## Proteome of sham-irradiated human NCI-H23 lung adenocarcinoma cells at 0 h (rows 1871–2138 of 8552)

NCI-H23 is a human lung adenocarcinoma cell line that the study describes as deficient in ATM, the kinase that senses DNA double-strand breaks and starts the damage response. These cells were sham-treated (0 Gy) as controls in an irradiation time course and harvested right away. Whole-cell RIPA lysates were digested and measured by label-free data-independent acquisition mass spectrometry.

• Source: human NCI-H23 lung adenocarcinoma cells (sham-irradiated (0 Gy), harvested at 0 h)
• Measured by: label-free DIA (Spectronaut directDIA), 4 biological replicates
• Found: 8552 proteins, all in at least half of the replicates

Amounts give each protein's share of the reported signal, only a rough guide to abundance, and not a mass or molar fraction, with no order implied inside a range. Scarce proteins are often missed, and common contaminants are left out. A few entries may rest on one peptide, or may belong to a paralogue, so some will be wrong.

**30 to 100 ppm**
A0A1W2PRB8 (Cofactor required for Sp1 transcriptional activation subunit 6); AASDHPPT (L-aminoadipate-semialdehyde dehydrogenase-phosphopantetheinyl transferase); ABCB8 (Mitochondrial potassium channel ATP-binding subunit); ACSL1 (Long-chain-fatty-acid--CoA ligase 1); ADRM1 (Proteasomal ubiquitin receptor ADRM1); AGO4 (Protein argonaute-4); AKAP1 (A-kinase anchor protein 1, mitochondrial); ALG1 (Chitobiosyldiphosphodolichol beta-mannosyltransferase); ALG6 (Dolichyl pyrophosphate Man9GlcNAc2 alpha-1,3-glucosyltransferase); AP3B1 (AP-3 complex subunit beta-1); AP3D1 (AP-3 complex subunit delta-1); APEH (Acylamino-acid-releasing enzyme); APTX (Aprataxin); ARHGAP1 (Rho GTPase-activating protein 1); ARMC1 (Armadillo repeat-containing protein 1); ARPC1A (Actin-related protein 2/3 complex subunit 1A); AUH (Methylglutaconyl-CoA hydratase, mitochondrial); B3GLCT (Beta-1,3-glucosyltransferase); BAK1 (Bcl-2 homologous antagonist/killer); BCKDHA (2-oxoisovalerate dehydrogenase subunit alpha, mitochondrial); BRD4 (Bromodomain-containing protein 4); C11orf98 (Uncharacterized protein C11orf98); C2orf49 (Ashwin); CANT1 (Soluble calcium-activated nucleotidase 1); CAPN1 (Calpain-1 catalytic subunit); CAPN2 (Calpain-2 catalytic subunit); CARS2 (Probable cysteine--tRNA ligase, mitochondrial); CBR1 (Carbonyl reductase [NADPH] 1); CCNK (Cyclin-K); CCNY (Cyclin-Y).
CD2BP2 (CD2 antigen cytoplasmic tail-binding protein 2); CDC27 (Cell division cycle protein 27 homolog); CDC73 (Parafibromin); CDK5 (Cyclin-dependent kinase 5); CDK5RAP3 (CDK5 regulatory subunit-associated protein 3); CFAP99 (Cilia- and flagella-associated protein 99); CGGBP1 (CGG triplet repeat-binding protein 1); CHRAC1 (Chromatin accessibility complex protein 1); CHTOP (Chromatin target of PRMT1 protein); CLIP1 (CAP-Gly domain-containing linker protein 1); CLMN (Calmin); COPE (Coatomer subunit epsilon); COPG2 (Coatomer subunit gamma-2); COPS4 (COP9 signalosome complex subunit 4); COX7A2L (Cytochrome c oxidase subunit 7A2-like, mitochondrial); CPNE1 (Copine-1); CPNE3 (Copine-3); CPSF3 (Cleavage and polyadenylation specificity factor subunit 3); CRKL (Crk-like protein); CYBA (Cytochrome b-245 light chain); DAG1 (Dystroglycan 1); DARS2 (Aspartate--tRNA ligase, mitochondrial); DBN1 (Drebrin); DCAF13 (DDB1- and CUL4-associated factor 13); DDX56 (Probable ATP-dependent RNA helicase DDX56); DHX37 (Probable ATP-dependent RNA helicase DHX37); DIAPH1 (Protein diaphanous homolog 1); DNAJC15 (DnaJ homolog subfamily C member 15); DNAJC3 (DnaJ homolog subfamily C member 3); DNAJC9 (DnaJ homolog subfamily C member 9).
DOCK4 (Dedicator of cytokinesis protein 4); DPF2 (Zinc finger protein ubi-d4); DSP (Desmoplakin); EARS2 (Nondiscriminating glutamyl-tRNA synthetase EARS2, mitochondrial); ECI2 (Enoyl-CoA delta isomerase 2); ECSIT (Evolutionarily conserved signaling intermediate in Toll pathway, mitochondrial); EDC4 (Enhancer of mRNA-decapping protein 4); EEF1A2 (Elongation factor 1-alpha 2); EFHD2 (EF-hand domain-containing protein D2); EI24 (Etoposide-induced protein 2.4 homolog); EIF2AK2 (Interferon-induced, double-stranded RNA-activated protein kinase); ELOVL1 (Very long chain fatty acid elongase 1); ENY2 (Transcription and mRNA export factor ENY2); EP300 (Histone acetyltransferase p300); EPB41L2 (Erythrocyte membrane protein band 4.1 like 2); ERAP1 (Endoplasmic reticulum aminopeptidase 1); ERCC6L (DNA excision repair protein ERCC-6-like); ERG28 (Ergosterol biosynthetic protein 28 homolog); ERLIN1 (Erlin-1); EXOC2 (Exocyst complex component 2); EXOC7 (Exocyst complex component 7); EXOSC5 (Exosome complex component RRP46); FABP3 (Fatty acid-binding protein, heart); FAM50A (Protein FAM50A); FDX1 (Adrenodoxin, mitochondrial); FERMT2 (Fermitin family homolog 2); FLOT2 (Flotillin-2); FTSJ3 (pre-rRNA 2'-O-ribose RNA methyltransferase FTSJ3); GALNT2 (Polypeptide N-acetylgalactosaminyltransferase 2); GDI1 (Rab GDP dissociation inhibitor alpha).
GNA13 (Guanine nucleotide-binding protein subunit alpha-13); GNPNAT1 (Glucosamine 6-phosphate N-acetyltransferase); GOLGA7 (Golgin subfamily A member 7); GOLT1B (Vesicle transport protein GOT1B); GPAA1 (GPI-anchor transamidase component GPAA1); GPATCH4 (G patch domain-containing protein 4); GPX4 (Phospholipid hydroperoxide glutathione peroxidase GPX4); GRB2 (Growth factor receptor-bound protein 2); GSN (Gelsolin); GTF3C2 (General transcription factor 3C polypeptide 2); HACL1 (2-hydroxyacyl-CoA lyase 1); HELLS (Lymphoid-specific helicase); HEXIM1 (Protein HEXIM1); HTATIP2 (Protein HTATIP2); IK (Protein Red); INTS3 (Integrator complex subunit 3); ISYNA1 (Inositol-3-phosphate synthase 1); JUND (Transcription factor JunD); KCNMA1 (Calcium-activated potassium channel subunit alpha-1); KDM1A (Lysine-specific histone demethylase 1A); KGD4 (Alpha-ketoglutarate dehydrogenase component 4); KIN (DNA/RNA-binding protein KIN17); LAMTOR4 (Ragulator complex protein LAMTOR4); LARP1 (La-related protein 1); LARP4 (La-related protein 4); LEMD3 (Inner nuclear membrane protein Man1); LPIN2 (Phosphatidate phosphatase LPIN2); LRWD1 (Leucine-rich repeat and WD repeat-containing protein 1); LSM8 (U6 snRNA-associated Sm-like protein LSm8); LUC7L2 (Putative RNA-binding protein Luc7-like 2).
MAD1L1 (Mitotic spindle assembly checkpoint protein MAD1); MAP2K1 (Dual specificity mitogen-activated protein kinase kinase 1); MARK2 (Serine/threonine-protein kinase MARK2); MAT2A (S-adenosylmethionine synthase isoform type-2); MCAT (Malonyl-CoA-acyl carrier protein transacylase, mitochondrial); MEF2B (Myocyte-specific enhancer factor 2B); MET (Hepatocyte growth factor receptor); MKI67 (Proliferation marker protein Ki-67); MOB4 (MOB-like protein phocein); MRM3 (rRNA methyltransferase 3, mitochondrial); MRPS9 (Small ribosomal subunit protein uS9m); MTPN (Myotrophin); MTX2 (Metaxin-2); MYL12B/MYL12A (Myosin regulatory light chain 12B); NCBP3 (Nuclear cap-binding protein subunit 3); NDUFA3 (NADH dehydrogenase [ubiquinone] 1 alpha subcomplex subunit 3); NDUFB5 (NADH dehydrogenase [ubiquinone] 1 beta subcomplex subunit 5, mitochondrial); NDUFB6 (NADH dehydrogenase [ubiquinone] 1 beta subcomplex subunit 6); NDUFB9 (NADH dehydrogenase [ubiquinone] 1 beta subcomplex subunit 9); NDUFS4 (NADH dehydrogenase [ubiquinone] iron-sulfur protein 4, mitochondrial); NEU1 (Sialidase-1); NFIA (Nuclear factor 1 A-type); NFYC (Nuclear transcription factor Y subunit gamma); NHERF1 (Na(+)/H(+) exchange regulatory cofactor NHE-RF1); NLE1 (Notchless protein homolog 1); NOL10 (Nucleolar protein 10); NPC2 (NPC intracellular cholesterol transporter 2); NPLOC4 (Nuclear protein localization protein 4 homolog); NSD1 (Histone-lysine N-methyltransferase, H3 lysine-36 specific); NSUN5 (28S rRNA (cytosine-C(5))-methyltransferase).
NT5DC2 (5'-nucleotidase domain-containing protein 2); NUCB2 (Nucleobindin-2); NUDCD1 (NudC domain-containing protein 1); NUDT5 (ADP-sugar pyrophosphatase); NUFIP2 (FMR1-interacting protein NUFIP2); NUMA1 (Nuclear mitotic apparatus protein 1); NUP188 (Nucleoporin NUP188); NUP214 (Nuclear pore complex protein Nup214); NUP43 (Nucleoporin Nup43); NUSAP1 (Nucleolar and spindle-associated protein 1); OGT (UDP-N-acetylglucosamine--peptide N-acetylglucosaminyltransferase 110 kDa subunit); P3H1 (Prolyl 3-hydroxylase 1); PAFAH1B1 (Platelet-activating factor acetylhydrolase IB subunit beta); PAWR (PRKC apoptosis WT1 regulator protein); PEX3 (Peroxisomal biogenesis factor 3); PFAS (Phosphoribosylformylglycinamidine synthase); PFN2 (Profilin-2); PGLS (6-phosphogluconolactonase); PHF23 (PHD finger protein 23); PHF6 (PHD finger protein 6); PITPNB (Phosphatidylinositol transfer protein beta isoform); PLGRKT (Plasminogen receptor (KT)); POLR2A (DNA-directed RNA polymerase II subunit RPB1); POLR2B (DNA-directed RNA polymerase II subunit RPB2); POLRMT (DNA-directed RNA polymerase, mitochondrial); PPAT (Amidophosphoribosyltransferase); PPFIA1 (Liprin-alpha-1); PPIC (Peptidyl-prolyl cis-trans isomerase C); PPIH (Peptidyl-prolyl cis-trans isomerase H); PPOX (Protoporphyrinogen oxidase).
PPP1R10 (Serine/threonine-protein phosphatase 1 regulatory subunit 10); PPP1R7 (Protein phosphatase 1 regulatory subunit 7); PRKAG1 (5'-AMP-activated protein kinase subunit gamma-1); PRPF38B (Pre-mRNA-splicing factor 38B); PRRC2A (Protein PRRC2A); PRRC2C (Protein PRRC2C); PSMB3 (Proteasome subunit beta type-3); PSMB5 (Proteasome subunit beta type-5); PSMD5 (26S proteasome non-ATPase regulatory subunit 5); PTTG1IP (Pituitary tumor-transforming gene 1 protein-interacting protein); PUM1 (Pumilio homolog 1); PXMP2 (Peroxisomal membrane protein 2); RAB41 (Ras-related protein Rab-41); RARS2 (Probable arginine--tRNA ligase, mitochondrial); RBBP4 (Histone-binding protein RBBP4); RBM34 (RNA-binding protein 34); REEP5 (Receptor expression-enhancing protein 5); RETSAT (All-trans-retinol 13,14-reductase); RHOT1 (Mitochondrial Rho GTPase 1); RMND1 (Required for meiotic nuclear division protein 1 homolog); RNF20 (E3 ubiquitin-protein ligase BRE1A); RNH1 (Ribonuclease inhibitor); RNMT (mRNA cap guanine-N(7) methyltransferase); RPA1 (Replication protein A 70 kDa DNA-binding subunit); RPA2 (Replication protein A 32 kDa subunit); RPE (Ribulose-phosphate 3-epimerase); RPL7L1 (Ribosomal protein uL30-like); RPS10-NUDT3 (diphosphoinositol-polyphosphate diphosphatase); RPS15 (Small ribosomal subunit protein uS19); RRP12 (RRP12-like protein).
RTCA (RNA 3'-terminal phosphate cyclase); RTN4IP1 (NAD(P)H oxidoreductase RTN4IP1, mitochondrial); SCYL2 (SCY1-like protein 2); SDF4 (45 kDa calcium-binding protein); SEC16A (Protein transport protein Sec16A); SEC23B (Protein transport protein Sec23B); SF3B6 (Splicing factor 3B subunit 6); SGPL1 (Sphingosine-1-phosphate lyase 1); SKIC8 (Superkiller complex protein 8); SLC25A32 (Solute carrier family 25 member 32); SLC25A36 (Solute carrier family 25 member 36); SLC25A6 (ADP/ATP translocase 3); SLC52A2 (Solute carrier family 52, riboflavin transporter, member 2); SLC7A1 (High affinity cationic amino acid transporter 1); SMARCB1 (SWI/SNF-related matrix-associated actin-dependent regulator of chromatin subfamily B member 1); SMYD3 (Histone-lysine N-methyltransferase SMYD3); SORD (Sorbitol dehydrogenase); SPG7 (Mitochondrial inner membrane m-AAA protease component paraplegin); SRPK1 (SRSF protein kinase 1); STAM (Signal transducing adapter molecule 1); STK24 (Serine/threonine-protein kinase 24); SUGP2 (SURP and G-patch domain-containing protein 2); SURF1 (Surfeit locus protein 1); TBL3 (Transducin beta-like protein 3); TFB1M (Dimethyladenosine transferase 1, mitochondrial); TIAL1 (Nucleolysin TIAR); TIMM29 (Mitochondrial import inner membrane translocase subunit Tim29); TIMM8A (Mitochondrial import inner membrane translocase subunit Tim8 A); TIMMDC1 (Complex I assembly factor TIMMDC1, mitochondrial); TM9SF2 (Transmembrane 9 superfamily member 2).
TMED1 (Transmembrane emp24 domain-containing protein 1); TMEM177 (Transmembrane protein 177); TMUB1 (Transmembrane and ubiquitin-like domain-containing protein 1); TOE1 (Target of EGR1 protein 1); TRAPPC3 (Trafficking protein particle complex subunit 3); TRIM4 (E3 ubiquitin-protein ligase TRIM4); TRNT1 (CCA tRNA nucleotidyltransferase 1, mitochondrial); UBE2G2 (Ubiquitin-conjugating enzyme E2 G2); UBE2K (Ubiquitin-conjugating enzyme E2 K); UBIAD1 (UbiA prenyltransferase domain-containing protein 1); UBQLN1 (Ubiquilin-1); UFC1 (Ubiquitin-fold modifier-conjugating enzyme 1); UHRF1 (E3 ubiquitin-protein ligase UHRF1); UNG (Uracil-DNA glycosylase); VAMP3 (Vesicle-associated membrane protein 3); VPS36 (Vacuolar protein-sorting-associated protein 36); VPS45 (Vacuolar protein sorting-associated protein 45); VPS4B (Vacuolar protein sorting-associated protein 4B); WDR12 (Ribosome biogenesis protein WDR12); WDR3 (WD repeat-containing protein 3); WDR33 (pre-mRNA 3' end processing protein WDR33); WDR75 (WD repeat-containing protein 75); WDR77 (Methylosome protein WDR77); XRCC1 (DNA repair protein XRCC1); ZC3HAV1 (Zinc finger CCCH-type containing, antiviral 1); ZNF292 (Zinc finger protein 292); ZNF593 (Zinc finger protein 593); ZNRD2 (Protein ZNRD2).